## Proteome of uninfected marine Synechococcus sp. WH8102 cultures (rows 1–325 of 1302)

Synechococcus sp. WH8102 is a marine picocyanobacterium, one of the most abundant photosynthetic organisms in the open ocean, and a host or non-host for various lytic cyanophages. These uninfected cultures are the baseline in a study of how cyanobacteria resist infection by specialist and generalist cyanophages. Whole cells were lysed and their proteins measured by label-free mass spectrometry.

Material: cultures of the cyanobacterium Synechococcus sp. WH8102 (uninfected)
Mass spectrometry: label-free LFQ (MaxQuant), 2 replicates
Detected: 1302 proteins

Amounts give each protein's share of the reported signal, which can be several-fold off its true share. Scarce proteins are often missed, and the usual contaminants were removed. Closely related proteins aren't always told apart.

gene or accession	name	amount (%)
gi|499441410	bleomycin hydrolase	4
gi|499439816	hypothetical protein	4
gi|499441411	bleomycin hydrolase	2.9
gi|499441394	phycobilisome linker polypeptide	2.5
gi|499441617	porin	2
gi|499440614	peroxiredoxin	1.9
gi|499441416	R-phycocyanin subunit beta	1.8
gi|81573732	50S ribosomal protein L7/L12	1.8
gi|755154671	urea ABC transporter substrate-binding protein	1.8
gi|499441417	phycocyanin subunit alpha	1.7
gi|81573880	Elongation factor Tu	1.7
gi|499441758	rubrerythrin	1.7
gi|499439893	allophycocyanin subunit alpha	1.6
gi|499441529	Elongation factor G	1.6
gi|499440474	type I glutamate--ammonia ligase	1.4
gi|499441383	hypothetical protein	1.3
gi|499439894	anchor polypeptide LCM	1.2
gi|499441193	iron ABC transporter substrate-binding protein	1.1
gi|499441114	carboxysome shell protein	1
gi|499441404	phycoerythrin class 2 subunit gamma, linker polypeptide	0.94
gi|499441897	Chaperone protein dnaK2	0.94
gi|499440018	DNA-directed RNA polymerase subunit beta	0.91
gi|499441718	Phosphoglycerate kinase	0.88
gi|497476307	allophycocyanin subunit beta	0.86
gi|499439444	type I glyceraldehyde-3-phosphate dehydrogenase	0.85
gi|499440192	fructose-bisphosphate aldolase class II	0.83
gi|492912939	ferredoxin	0.78
gi|499441438	photosystem I reaction center subunit II (PsaD)	0.71
gi|499440918	hypothetical protein	0.7
gi|499439554	transketolase	0.68
gi|499441393	photosystem I reaction center subunit XII	0.65
gi|499441616	porin	0.64
gi|33632373	phycobilisome rod-core linker polypeptide cpcG (L-RC 28.5)	0.63
gi|499439568	glycogen/starch/alpha-glucan phosphorylase	0.6
gi|499441230	photosystem I reaction center subunit III (PsaF)	0.59
gi|499439713	photosystem II manganese-stabilizing polypeptide	0.55
gi|499440016	DNA-directed RNA polymerase subunit beta	0.54
gi|499440520	phosphogluconate dehydrogenase (NADP(+)-dependent, decarboxylating)	0.53
gi|493905676	thioredoxin	0.5
gi|499439990	HU family DNA-binding protein	0.48
gi|61215690	30S ribosomal protein S3	0.45
gi|499440339	ATP-dependent Clp protease ATP-binding subunit	0.42
gi|499441395	hypothetical protein	0.41
gi|499440252	O-acetylhomoserine aminocarboxypropyltransferase/cysteine synthase	0.41
gi|499441376	photosystem II chlorophyll-binding protein CP47	0.41
gi|499441026	superoxide dismutase, Ni	0.4
gi|499441870	zinc transporter substrate-binding protein	0.38
gi|499441578	TolC family protein	0.38
gi|499441379	30S ribosomal protein S1	0.37
gi|499440641	hypothetical protein	0.36
gi|499439898	F0F1 ATP synthase subunit B	0.36
gi|499440186	phosphoribulokinase	0.35
gi|499441320	hypothetical protein	0.35
gi|499441510	photosystem I reaction center protein subunit XI	0.35
gi|499439431	RNA-binding protein	0.35
gi|499440079	photosystem II 44 kDa subunit reaction center protein	0.32
gi|499440475	allophycocyanin subunit beta-18	0.32
gi|499439479	Trigger factor	0.32
gi|499440152	ferredoxin--NADP(+) reductase	0.31
gi|499440076	cysteine synthase A	0.3
gi|73919110	30S ribosomal protein S5	0.3
gi|61215689	50S ribosomal protein L1	0.29
gi|499440073	lipase chaperone	0.29
gi|499441164	(2Fe-2S)-binding protein	0.28
gi|81712232	50S ribosomal protein L13	0.27
gi|50401251	50S ribosomal protein L5	0.26
gi|61215240	50S ribosomal protein L10	0.26
gi|499441462	50S ribosomal protein L4	0.26
gi|499439533	Adenosylhomocysteinase	0.25
gi|499441149	Ribosome-recycling factor	0.25
gi|61215691	30S ribosomal protein S2	0.24
gi|81573913	30S ribosomal protein S17	0.24
gi|62287309	30S ribosomal protein S7	0.24
gi|499441464	50S ribosomal protein L2	0.24
gi|499441044	cell division protein FtsZ	0.23
gi|499440897	plastocyanin	0.23
gi|499441635	DNA-binding response regulator	0.23
gi|755154238	DUF4912 domain-containing protein	0.23
gi|499441092	30S ribosomal protein S4	0.22
gi|499439872	nitrogen regulatory protein P-II	0.22
gi|499441876	taurine ABC transporter substrate-binding protein	0.22
gi|755154465	RNA-binding protein	0.22
gi|499439715	ATP-dependent metallopeptidase FtsH/Yme1/Tma family protein	0.22
gi|50400414	Cytochrome b6	0.22
gi|499441030	dihydrolipoyl dehydrogenase	0.22
gi|33632660	conserved hypothetical protein	0.22
gi|499441531	30S ribosomal protein S10	0.22
gi|499439536	rod shape-determining protein	0.21
gi|499440558	hypothetical protein	0.21
gi|499439578	NADP-dependent isocitrate dehydrogenase	0.21
gi|499440519	glucose-1-phosphate adenylyltransferase	0.21
gi|499440987	ATP-dependent metallopeptidase FtsH/Yme1/Tma family protein	0.21
gi|499440126	GuaB3 family IMP dehydrogenase-related protein	0.21
gi|499439960	hypothetical protein	0.21
gi|499440003	transcription termination/antitermination protein NusA	0.21
gi|50403632	30S ribosomal protein S16	0.21
gi|499441181	Porphobilinogen deaminase	0.2
gi|499439637	enoyl-[acyl-carrier-protein] reductase FabI	0.2
gi|81712236	50S ribosomal protein L6	0.2
gi|499441220	50S ribosomal protein L19	0.2
gi|33632656	SwmB-cell surface protein required for swimming motility	0.2
gi|73621717	50S ribosomal protein L18	0.2
gi|499439671	Serine hydroxymethyltransferase	0.2
gi|499440074	2-oxo acid dehydrogenase subunit E2	0.2
gi|50403582	50S ribosomal protein L11	0.19
gi|499440228	hypothetical protein	0.19
gi|499441449	hypothetical protein	0.19
gi|499439482	ribonuclease J	0.19
gi|33632779		0.18
gi|499441461	50S ribosomal protein L3	0.18
gi|33638816	possible N-terminal part of IF-2	0.18
gi|755153903	PspA/IM30 family protein	0.18
gi|499441136	30S ribosomal protein S1	0.18
gi|499441894	photosystem II protein PsbQ	0.18
gi|81573912	30S ribosomal protein S13	0.18
gi|755154089	hypothetical protein	0.18
gi|499440119	magnesium chelatase ATPase subunit I	0.17
gi|499440510	translational GTPase TypA	0.17
gi|499441155	Transaldolase	0.16
gi|81712334	Protein translocase subunit SecA	0.16
gi|81573710	50S ribosomal protein L9	0.16
gi|499441472	50S ribosomal protein L24	0.16
gi|499441524	glutamate synthase large subunit	0.16
gi|499439466	NAD-dependent dehydratase	0.16
gi|52783389	30S ribosomal protein S12	0.15
gi|499440678	molecular chaperone HtpG	0.15
gi|499441365	septum site-determining protein MinD	0.15
gi|499440700	ATP-dependent zinc metalloprotease FtsH	0.15
gi|499440151	glucose-6-phosphate dehydrogenase	0.14
gi|39931218	Translation initiation factor IF-2	0.14
gi|81712233	50S ribosomal protein L17	0.14
gi|499439939	phosphoglycerate dehydrogenase	0.14
gi|755153448	acetate--CoA ligase	0.14
gi|499440419	phosphate ABC transporter substrate-binding protein PstS	0.14
gi|499441866	ferredoxin--nitrite reductase	0.14
gi|47605425	Phosphoenolpyruvate carboxylase	0.14
gi|81835060	50S ribosomal protein L23	0.13
gi|499441747	Nucleoside diphosphate kinase	0.13
gi|499440309	hypothetical protein	0.13
gi|81574080	Cytochrome f	0.13
gi|54036129	Circadian clock protein kinase KaiC	0.13
gi|499441373	universal stress protein	0.13
gi|499440090	thioredoxin-disulfide reductase	0.13
gi|499440492	Elongation factor Ts	0.13
gi|755153623	Glucose-6-phosphate isomerase	0.13
gi|499441117	BMC domain-containing protein	0.13
gi|499440789	hypothetical protein	0.13
gi|499441545	alpha-D-glucose phosphate-specific phosphoglucomutase	0.12
gi|51316764	50S ribosomal protein L22	0.12
gi|499439446	peptidyl-prolyl cis-trans isomerase	0.12
gi|755154506	DUF3303 domain-containing protein	0.12
gi|59798843	30S ribosomal protein S18	0.12
gi|59798371	Homoserine kinase	0.12
gi|755153517	ribulose-phosphate 3-epimerase	0.12
gi|499440578	transcription-repair coupling factor	0.12
gi|499441745	Aspartyl/glutamyl-tRNA(Asn/Gln) amidotransferase subunit B	0.12
gi|499441168	photosystem II protein Psb27	0.12
gi|755152817	alanine--glyoxylate aminotransferase family protein	0.12
gi|33638910	putative nicotinamide nucleotide transhydrogenase, subunit alpha 1 (A1)	0.12
gi|61216277	30S ribosomal protein S6	0.12
gi|499440337	diaminopimelate decarboxylase	0.11
gi|51315773	Elongation factor P	0.11
gi|499440215	Adenine phosphoribosyltransferase	0.11
gi|73917138	50S ribosomal protein L29	0.11
gi|499439605	type I secretion system permease/ATPase	0.11
gi|499440895	Uroporphyrinogen decarboxylase	0.11
gi|54036402	30S ribosomal protein S19	0.1
gi|81712237	50S ribosomal protein L14	0.1
gi|499441815	Aspartate--tRNA(Asp/Asn) ligase	0.1
gi|499439714	sulfate adenylyltransferase	0.1
gi|499441170	adenosine kinase	0.1
gi|499441074	DUF2862 domain-containing protein	0.1
gi|499441272	thioredoxin	0.1
gi|499439829	hypothetical protein	0.1
gi|33639657	threonine synthase	0.1
gi|81712235	50S ribosomal protein L15	0.1
gi|59798841	30S ribosomal protein S11	0.1
gi|755153409	hypothetical protein	0.1
gi|499440883	M3 family peptidase	0.1
gi|499441424	hypothetical protein	0.1
gi|499440627	Phenylalanine--tRNA ligase beta subunit	0.1
gi|499440629	allophycocyanin subunit alpha	0.098
gi|755154254	CBS domain-containing protein	0.098
gi|499441871	GTP-binding protein	0.097
gi|499439917	30S ribosomal protein Ycf65	0.097
gi|499439583	heme oxygenase (biliverdin-producing)	0.096
gi|67461178	30S ribosomal protein S8	0.095
gi|499440253	hypothetical protein	0.094
gi|499441122	protochlorophyllide oxidoreductase	0.094
gi|499440156	hypothetical protein	0.092
gi|499441543	hypothetical protein	0.092
gi|499441184	inorganic pyrophosphatase	0.091
gi|499441537	ribonuclease E/G	0.089
gi|499441020	pyruvate dehydrogenase (acetyl-transferring) E1 component subunit alpha	0.089
gi|62900259	Chaperone protein DnaJ	0.088
gi|499441327	porphobilinogen synthase	0.088
gi|499440681	glucosylglycerol-phosphate synthase	0.087
gi|499439830	hypothetical protein	0.087
gi|499440220	4-hydroxy-tetrahydrodipicolinate reductase	0.087
gi|499440862	nuclear transport factor 2 family protein	0.087
gi|499440597	TldD/PmbA family protein	0.087
gi|499441048	ATP-dependent Clp protease proteolytic subunit	0.086
gi|499441215	hypothetical protein	0.086
gi|81712286	30S ribosomal protein S15	0.086
gi|499439913	Xaa-Pro aminopeptidase	0.085
gi|494159120	photosystem I reaction center subunit XII	0.085
gi|499441902	Argininosuccinate synthase	0.084
gi|499440238	sirohydrochlorin chelatase	0.083
gi|499441672	adenylyl-sulfate kinase	0.083
gi|499440619	hypothetical protein	0.082
gi|54035802	Chaperone protein ClpB 2	0.082
gi|499440496	NADPH-dependent assimilatory sulfite reductase hemoprotein subunit	0.082
gi|499441644	RNA-binding protein	0.08
gi|499440087	3-beta hydroxysteroid dehydrogenase	0.079
gi|67461498	50S ribosomal protein L28	0.078
gi|755154550	UDP-N-acetylglucosamine 2-epimerase (non-hydrolyzing)	0.078
gi|499440305	DNA-binding response regulator	0.077
gi|755154113	hypothetical protein	0.077
gi|499440572	pyridoxal phosphate-dependent aminotransferase	0.077
gi|499440024	HEAT repeat domain-containing protein	0.077
gi|499440107	redox-regulated ATPase YchF	0.077
gi|493905430	hypothetical protein	0.077
gi|499441733	transcription termination/antitermination protein NusG	0.077
gi|499439743	hypothetical protein	0.076
gi|499441195	DUF839 domain-containing protein	0.076
gi|499440638	methionine synthase	0.076
gi|499441278	signal peptide peptidase SppA	0.075
gi|499439535	single-stranded DNA-binding protein	0.074
gi|499440230	DUF3386 domain-containing protein	0.074
gi|499441019	DUF4101 domain-containing protein	0.074
gi|499440874	hypothetical protein	0.074
gi|499440185	3-isopropylmalate dehydrogenase	0.074
gi|499441280	DUF2808 domain-containing protein	0.073
gi|499441625	DNA-binding response regulator	0.073
gi|33639594	nitrate transporter, MFS family	0.073
gi|33639198	hypothetical	0.072
gi|499440178	hypothetical protein	0.071
gi|499440600	DUF2996 domain-containing protein	0.071
gi|499441911	excinuclease ABC subunit UvrA	0.071
gi|499441266	type I DNA topoisomerase	0.071
gi|499439592	2-dehydro-3-deoxyphosphooctonate aldolase	0.07
gi|499441597	glutathione S-transferase	0.07
gi|499440886	Gamma-glutamyl phosphate reductase	0.07
gi|81573914	50S ribosomal protein L16	0.07
gi|499440321	cold-shock protein	0.069
gi|499440896	NAD(P)-dependent oxidoreductase	0.069
gi|499441179	RNA polymerase sigma factor RpoD	0.069
gi|499439832	GDP-mannose 4,6-dehydratase	0.068
gi|499440431	DUF1816 domain-containing protein	0.068
gi|499439469	hypothetical protein	0.067
gi|499440548	ribonucleoside-triphosphate reductase, adenosylcobalamin-dependent	0.066
gi|499441113	carboxysome shell carbonic anhydrase	0.066
gi|499440432	Glutamyl-tRNA(Gln) amidotransferase subunit A	0.066
gi|499439428	signal recognition particle-docking protein FtsY	0.065
gi|499439606	hemolysin D	0.065
gi|499441628	heavy metal translocating P-type ATPase	0.064
gi|492913134	hypothetical protein	0.063
gi|499439448	acetyl-CoA carboxylase biotin carboxyl carrier protein	0.062
gi|499440698	pyruvate kinase	0.062
gi|499440070	ribosome-associated translation inhibitor RaiA	0.062
gi|499441699	glutaredoxin 3	0.062
gi|499440950	prohibitin family protein	0.062
gi|499439844	N-acetyl sugar amidotransferase	0.061
gi|499441487	30S ribosomal protein S9	0.061
gi|499441021	RNA polymerase sigma factor, RpoD/SigA family	0.06
gi|499439555	beta-ketoacyl-[acyl-carrier-protein] synthase II	0.059
gi|499439814	sugar ABC transporter substrate-binding protein	0.059
gi|499440971	hypothetical protein	0.059
gi|499440598	TldD/PmbA family protein	0.058
gi|499440521	6-phosphogluconolactonase	0.058
gi|499441173	single-stranded DNA-binding protein	0.057
gi|499441678	DNA-binding response regulator	0.057
gi|499440359	leukotoxin secretion protein	0.057
gi|499440346	AarF/ABC1/UbiB kinase family protein	0.057
gi|499439813	GNAT family N-acetyltransferase	0.056
gi|492911403	translation initiation factor IF-1	0.056
gi|81712280	50S ribosomal protein L33	0.056
gi|499440456	pyruvate dehydrogenase subunit beta	0.056
gi|755154346	3-beta hydroxysteroid dehydrogenase	0.056
gi|499439908	alanine dehydrogenase	0.055
gi|499441211	phosphate ABC transporter substrate-binding protein PstS	0.055
gi|499440690	Photosystem I reaction center subunit PsaK	0.055
gi|499441246	3-oxoacyl-[acyl-carrier-protein] reductase	0.054
gi|499440664	peptidylprolyl isomerase	0.054
gi|81712310	50S ribosomal protein L21	0.053
gi|499439513	glutathione peroxidase	0.053
gi|499440524	Dihydroxy-acid dehydratase	0.053
gi|499441018	signal recognition particle protein	0.053
gi|33639042	probable glutathione reductase (NADPH)	0.052
gi|499439928	ferredoxin:thioredoxin reductase	0.052
gi|499439754	hypothetical protein	0.052
gi|499440662	N-acetyl-gamma-glutamyl-phosphate reductase	0.052
gi|499441110	BMC domain-containing protein	0.052
gi|499440130	DUF1957 domain-containing protein	0.051
gi|499439815	adenylosuccinate lyase	0.051
gi|81574513	Protein Thf1	0.051
gi|499439645	hypothetical protein	0.051
gi|499439430	Argininosuccinate lyase	0.051
gi|499441159	histidine phosphatase family protein	0.051
gi|499441664	citrate synthase	0.05
gi|499440945	RidA family protein	0.05
gi|33639615	hypothetical	0.05
gi|755152941	Fe-S cluster assembly ATPase SufC	0.05
gi|33632730	conserved hypothetical protein	0.049
gi|499440128	DNA gyrase subunit A	0.049
gi|499440498	geranylgeranyl reductase	0.049
gi|499440236	GMC family oxidoreductase	0.049
gi|499441218	type I methionyl aminopeptidase	0.048
gi|73621826	50S ribosomal protein L31	0.048
gi|499439647	phosphomannomutase	0.047
gi|755154055	mannose-1-phosphate guanyltransferase	0.047
gi|499441508	glycosyltransferase	0.047
gi|499441553	thioredoxin-dependent thiol peroxidase	0.047
gi|499440937	PDZ domain-containing protein	0.047
gi|499441520	porin	0.047
gi|755154639	Arginine--tRNA ligase	0.047
gi|755154433	RNB domain-containing ribonuclease	0.047
gi|33639593	nitrate transporter, MFS family	0.047
gi|755154402	Anthranilate phosphoribosyltransferase	0.046
gi|499440231	carbamoyl-phosphate synthase large subunit	0.046
gi|499440743	ferredoxin	0.046
gi|499440637	DUF4090 domain-containing protein	0.046
gi|499441292	3(2),5-bisphosphate nucleotidase CysQ	0.046
gi|33639379	3-oxoacyl-[acyl-carrier-protein] synthase III	0.046
gi|499439611	nucleotide sugar dehydrogenase	0.045

Light-harvesting proteins are prominent: phycocyanin and allophycocyanin subunits and phycobilisome linkers rank high, below bleomycin hydrolase and a hypothetical protein, with photosystem I and II subunits further down. They sit alongside translation factors (EF-Tu, EF-G, ribosomal L7/L12), carboxysome shell protein and nutrient-uptake binding proteins for urea, iron and zinc, which suits an oligotrophic marine cyanobacterium.